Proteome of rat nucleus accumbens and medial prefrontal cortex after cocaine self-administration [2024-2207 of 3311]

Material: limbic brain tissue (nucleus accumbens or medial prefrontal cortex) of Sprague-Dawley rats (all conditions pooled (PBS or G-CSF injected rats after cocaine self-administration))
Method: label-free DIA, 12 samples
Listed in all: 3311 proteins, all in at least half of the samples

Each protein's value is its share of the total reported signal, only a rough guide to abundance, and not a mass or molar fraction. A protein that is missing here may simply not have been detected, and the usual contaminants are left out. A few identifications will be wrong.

| gene | description | share (ppm) | seen in |
| --- | --- | --- | --- |
| Fam136a | Protein FAM136A | 23 | 12/12 |
| Spryd4 | SPRY domain-containing protein 4 | 23 | 12/12 |
| Enah | Group of tr | 23 | 12/12 |
| Gng13 | G protein subunit gamma 13 | 23 | 12/12 |
| Fkbp1b | Peptidyl-prolyl cis-trans isomerase FKBP1B | 23 | 12/12 |
| Nedd4l | Group of tr | 23 | 12/12 |
| Tsc22d1 | TSC22 domain family protein 1 | 23 | 12/12 |
| Tsc1 | Hamartin | 23 | 11/12 |
| Ide | Insulin-degrading enzyme | 23 | 12/12 |
| Nolc1 | Nucleolar and coiled-body phosphoprotein 1 | 23 | 12/12 |
| Vps16 | VPS16 CORVET/HOPS core subunit | 23 | 12/12 |
| Pnpo | Pyridoxine-5'-phosphate oxidase | 23 | 12/12 |
| Rps26 | Small ribosomal subunit protein eS26 | 23 | 12/12 |
| Wipi2 | WD repeat domain phosphoinositide-interacting protein 2 | 23 | 12/12 |
| Uba3 | NEDD8-activating enzyme E1 catalytic subunit | 23 | 12/12 |
| Elp2 | Elongator complex protein 2 | 23 | 12/12 |
| Gdpd1 | Lysophospholipase D GDPD1 | 23 | 12/12 |
| Dpp7 | Dipeptidyl peptidase 2 | 23 | 12/12 |
| Bckdhb | 2-oxoisovalerate dehydrogenase subunit beta, mitochondrial | 23 | 12/12 |
| Gng7 | Guanine nucleotide-binding protein G(I)/G(S)/G(O) subunit gamma-7 | 23 | 12/12 |
| Agpat4 | 1-acyl-sn-glycerol-3-phosphate acyltransferase delta | 23 | 12/12 |
| Puf60 | Poly(U)-binding-splicing factor PUF60 | 23 | 12/12 |
| Decr1 | 2,4-dienoyl-CoA reductase [(3E)-enoyl-CoA-producing], mitochondrial | 23 | 12/12 |
| Gga3 | ADP-ribosylation factor-binding protein GGA3 | 23 | 12/12 |
| Nectin1 | Nectin cell adhesion molecule 1 | 23 | 12/12 |
| Gmds | GDP-mannose 4, 6-dehydratase | 23 | 12/12 |
| Sema4d | Semaphorin 4D | 23 | 12/12 |
| Arhgap23 | Rho GTPase-activating protein 23 | 23 | 12/12 |
| Hectd4 | HECT domain E3 ubiquitin protein ligase 4 | 23 | 12/12 |
| Fubp3 | Far upstream element-binding protein 3 | 23 | 12/12 |
| Lsm8 | LSM8 homolog, U6 small nuclear RNA associated (S. cerevisiae) | 23 | 12/12 |
| Vps13a | Vacuolar protein sorting 13 homolog A | 23 | 12/12 |
| Psme1 | Proteasome (Prosome, macropain) activator subunit 1 | 22 | 12/12 |
| Celf1 | CUGBP Elav-like family member 1 | 22 | 12/12 |
| Cpq | Carboxypeptidase Q | 22 | 12/12 |
| Drg1 | Developmentally-regulated GTP-binding protein 1 | 22 | 12/12 |
| Plcl2 | Phosphoinositide phospholipase C | 22 | 12/12 |
| Src | Proto-oncogene tyrosine-protein kinase Src | 22 | 12/12 |
| Akap12 | A-kinase anchor protein 12 | 22 | 12/12 |
| Vps13c | Vacuolar protein sorting 13 homolog C | 22 | 12/12 |
| Grin2a | Glutamate receptor ionotropic, NMDA 2A | 22 | 12/12 |
| Sh3bgrl2 | SH3 domain-binding glutamic acid-rich-like protein 2 | 22 | 12/12 |
| Sf3a1 | Splicing factor 3a, subunit 1 | 22 | 12/12 |
| Txndc5 | Thioredoxin domain-containing protein 5 | 22 | 12/12 |
| Ccdc177 | Coiled-coil domain-containing 177 | 22 | 12/12 |
| Mpp3 | MAGUK p55 subfamily member 3 | 22 | 12/12 |
| Tbc1d10b | TBC1 domain family, member 10b | 22 | 12/12 |
| Rasgrf1 | Ras-specific guanine nucleotide-releasing factor 1 | 22 | 12/12 |
| Tmed9 | Transmembrane emp24 domain-containing protein 9 | 22 | 12/12 |
| Trappc2b | Trafficking protein particle complex subunit 2B | 22 | 12/12 |
| Pitpnm2 | Group of tr | 22 | 12/12 |
| Dnaja4 | DnaJ (Hsp40) homolog, subfamily A, member 4 | 22 | 12/12 |
| Acsl3 | Fatty acid CoA ligase Acsl3 | 22 | 12/12 |
| Rgs17 | Regulator of G-protein signaling 17 (Predicted), isoform CRA_a | 22 | 12/12 |
| Ppp1r1b | Protein phosphatase 1 regulatory subunit 1B | 22 | 12/12 |
| Fam81a | Protein FAM81A | 22 | 12/12 |
| Serpina3k | Serine protease inhibitor A3K | 22 | 12/12 |
| Lnpk | Limb and neural patterns | 22 | 12/12 |
| Flna | Filamin A | 22 | 12/12 |
| Faf2 | FAS-associated factor 2 | 22 | 12/12 |
| Itgb1 | Integrin beta-1 | 22 | 12/12 |
| Gk | Glycerol kinase | 22 | 12/12 |
| Pfdn4 | Prefoldin subunit 4 | 22 | 12/12 |
| Trappc5 | Trafficking protein particle complex subunit 5 | 22 | 12/12 |
| Dst | Dystonin | 22 | 12/12 |
| Kif3a | Group of tr | 22 | 12/12 |
| Mtmr9 | Myotubularin-related protein 9 | 22 | 12/12 |
| Tnc | Tenascin C | 22 | 12/12 |
| Acaa1b | 3-ketoacyl-CoA thiolase B, peroxisomal | 22 | 12/12 |
| Ccny | Cyclin Y | 22 | 12/12 |
| Sec24b | SEC24 homolog B, COPII coat complex component | 22 | 12/12 |
| Sfxn1 | Sideroflexin-1 | 22 | 12/12 |
| Iqsec3 | IQ motif and SEC7 domain-containing protein 3 | 21 | 12/12 |
| Pkia | cAMP-dependent protein kinase inhibitor alpha | 21 | 12/12 |
| Vps26a | Vacuolar protein sorting-associated protein 26A | 21 | 12/12 |
| Habp4 | Intracellular hyaluronan-binding protein 4 | 21 | 12/12 |
| Gabrb2 | Gamma-aminobutyric acid receptor subunit beta-2 | 21 | 12/12 |
| Trpv2 | Transient receptor potential cation channel subfamily V member 2 | 21 | 12/12 |
| Lzic | Protein LZIC | 21 | 12/12 |
| Cnbp | CCHC-type zinc finger nucleic acid binding protein | 21 | 12/12 |
| Sh3kbp1 | SH3 domain-containing kinase-binding protein 1 | 21 | 12/12 |
| Plcb4 | 1-phosphatidylinositol 4,5-bisphosphate phosphodiesterase beta-4 | 21 | 12/12 |
| Brsk2 | Serine/threonine-protein kinase BRSK2 | 21 | 12/12 |
| Pdp1 | Group of tr | 21 | 12/12 |
| Ensa | Alpha-endosulfine | 21 | 12/12 |
| Eif3g | Eukaryotic translation initiation factor 3 subunit G | 21 | 12/12 |
| Trim46 | Tripartite motif-containing protein 46 | 21 | 12/12 |
| Ccdc6 | Coiled-coil domain-containing 6 | 21 | 12/12 |
| Cul2 | Cullin 2 | 21 | 12/12 |
| Lgi3 | Leucine-rich repeat LGI family, member 3 | 21 | 12/12 |
| Ppp6r2 | Protein phosphatase 6, regulatory subunit 2 | 21 | 12/12 |
| Rilpl1 | RILP-like protein 1 | 21 | 12/12 |
| Oscp1 | Protein OSCP1 | 21 | 12/12 |
| Ppm1f | Protein phosphatase 1F | 21 | 12/12 |
| Thnsl1 | Threonine synthase-like 1 | 21 | 12/12 |
| Slc25a46 | Mitochondrial outer membrane protein SLC25A46 | 21 | 12/12 |
| Rrbp1 | Ribosome-binding protein 1 | 21 | 12/12 |
| Prmt5 | Protein arginine N-methyltransferase 5 | 21 | 12/12 |
| Dgkz | Diacylglycerol kinase zeta | 21 | 12/12 |
| Coasy | Coenzyme A synthase | 21 | 12/12 |
| Emc1 | ER membrane protein complex subunit 1 | 21 | 12/12 |
| Ampd2 | AMP deaminase 2 | 21 | 12/12 |
| Nfs1 | Cysteine desulfurase | 21 | 12/12 |
| Pdia4 | Protein disulfide-isomerase A4 | 20 | 12/12 |
| Strn4 | Striatin 4 | 20 | 12/12 |
| Stx6 | Syntaxin-6 | 20 | 12/12 |
| Ttyh3 | Protein tweety homolog | 20 | 12/12 |
| Tpp1 | Tripeptidyl-peptidase 1 | 20 | 12/12 |
| Uba6 | Similar to RIKEN cDNA 5730469D23 (Predicted) | 20 | 12/12 |
| Sf1 | Splicing factor 1 | 20 | 12/12 |
| Cnot1 | CCR4-NOT transcription complex, subunit 1 | 20 | 12/12 |
| Pfdn1 | Prefoldin 1 (Predicted) | 20 | 12/12 |
| Hdac2 | Histone deacetylase | 20 | 12/12 |
| Plxnb2 | Plexin B2 | 20 | 12/12 |
| Ctbp2 | C-terminal-binding protein 2 | 20 | 12/12 |
| Slc4a1 | Band 3 anion transport protein | 20 | 12/12 |
| Wasl | Actin nucleation-promoting factor WASL | 20 | 12/12 |
| Svip | Small VCP/p97-interacting protein | 20 | 12/12 |
| Cit | Citron rho-interacting kinase | 20 | 12/12 |
| Erc1 | ELKS/Rab6-interacting/CAST family member 1 | 20 | 12/12 |
| Stxbp5l | Syntaxin-binding protein 5-like | 20 | 12/12 |
| Myadm | Myeloid-associated differentiation marker | 20 | 12/12 |
| Atg7 | Ubiquitin-like modifier-activating enzyme ATG7 | 20 | 12/12 |
| Copg1 | Coatomer subunit gamma-1 | 20 | 12/12 |
| Nme3 | Nucleoside diphosphate kinase | 20 | 12/12 |
| Tmem132a | RCG47487, isoform CRA_b | 20 | 12/12 |
| Cep41 | Centrosomal protein of 41 kDa | 20 | 12/12 |
| Gria2 | Glutamate receptor 2 | 20 | 12/12 |
| Vamp7 | Vesicle-associated membrane protein 7 | 20 | 12/12 |
| Armc1 | Armadillo repeat-containing protein 1 | 20 | 12/12 |
| Vkorc1l1 | Vitamin K epoxide reductase complex subunit 1-like protein 1 | 20 | 12/12 |
| Cat | Catalase | 20 | 12/12 |
| Ptma | Prothymosin alpha | 20 | 12/12 |
| Tiam2 | T-cell lymphoma invasion and metastasis 2 | 20 | 12/12 |
| Dnajb1 | DnaJ (Hsp40) homolog, subfamily B, member 1 (Predicted), isoform CRA_b | 20 | 12/12 |
| Cfap418 | Cilia- and flagella-associated protein 418 | 20 | 12/12 |
| Igh-1a | Ig gamma-2B chain C region | 19 | 12/12 |
| Acsl4 | Long-chain-fatty-acid--CoA ligase 4 | 19 | 12/12 |
| Eef1e1 | Eukaryotic translation elongation factor 1 epsilon 1 | 19 | 12/12 |
| Anp32e | Acidic leucine-rich nuclear phosphoprotein 32 family member E | 19 | 12/12 |
| Pank4 | Pantothenate kinase 4 | 19 | 12/12 |
| Rnf31 | Ring finger protein 31 | 19 | 12/12 |
| Ube3a | Group of tr | 19 | 12/12 |
| Lrrc40 | Leucine-rich repeat-containing 40 | 19 | 12/12 |
| Snap29 | SNAP-29 protein | 19 | 12/12 |
| Clstn1 | Calsyntenin-1 | 19 | 12/12 |
| Prune2 | Protein prune homolog 2 | 19 | 12/12 |
| Arhgap32 | Rho GTPase-activating protein 32 | 19 | 12/12 |
| Nmt2 | Glycylpeptide N-tetradecanoyltransferase | 19 | 12/12 |
| Ptpn23 | Tyrosine-protein phosphatase non-receptor type 23 | 19 | 12/12 |
| Cp | Ceruloplasmin | 19 | 12/12 |
| Sdsl | Serine dehydratase-like | 19 | 12/12 |
| Srsf5 | Serine/arginine-rich splicing factor 5 | 19 | 12/12 |
| Fermt2 | Group of tr | 19 | 12/12 |
| Ptprn2 | Receptor-type tyrosine-protein phosphatase N2 | 19 | 12/12 |
| Tjp1 | Tight junction protein ZO-1 | 19 | 12/12 |
| Urod | Uroporphyrinogen decarboxylase | 19 | 12/12 |
| Sec23ip | RCG40648, isoform CRA_b | 19 | 12/12 |
| Wdr77 | Methylosome protein WDR77 | 19 | 12/12 |
| Gprc5b | G protein-coupled receptor, class C, group 5, member B | 19 | 12/12 |
| Bzw1 | eIF5-mimic protein 2 | 19 | 12/12 |
| Ermn | Ermin | 19 | 12/12 |
| Magi1 | Membrane-associated guanylate kinase, WW and PDZ domain-containing protein 1 | 19 | 12/12 |
| Ptbp1 | Polypyrimidine tract-binding protein 1 | 19 | 12/12 |
| Ech1 | Delta(3,5)-Delta(2,4)-dienoyl-CoA isomerase, mitochondrial | 19 | 12/12 |
| Wnk2 | WNK lysine deficient protein kinase 2 | 19 | 12/12 |
| Doc2a | Double C2-like domain-containing protein alpha | 19 | 12/12 |
| Prrt2 | Proline-rich transmembrane protein 2 | 19 | 12/12 |
| Mcee | Methylmalonyl CoA epimerase | 19 | 12/12 |
| Slc7a14 | Solute carrier family 7, member 14 | 19 | 12/12 |
| Tinagl1 | Tubulointerstitial nephritis antigen-like | 19 | 12/12 |
| Rab12 | Ras-related protein Rab-12 | 19 | 12/12 |
| Magi2 | Group of tr | 19 | 12/12 |
| Eml1 | Echinoderm microtubule-associated protein-like 1 | 19 | 12/12 |
| Sdcbp | Syntenin-1 | 19 | 12/12 |
| Arl2 | ADP-ribosylation factor-like protein 2 | 19 | 12/12 |
| Armc8 | Armadillo repeat-containing 8 | 19 | 12/12 |
| Scoc | Short coiled-coil protein | 19 | 12/12 |
| Tsn | Group of tr | 18 | 12/12 |
| Spcs2 | Signal peptidase complex subunit 2 | 18 | 12/12 |
| Ube2v2 | Ubiquitin-conjugating enzyme E2 variant 2 | 18 | 12/12 |
| Aspa | Aspartoacylase | 18 | 12/12 |
| Nrdc | Nardilysin | 18 | 12/12 |
| Map1 | T-kininogen 1 | 18 | 12/12 |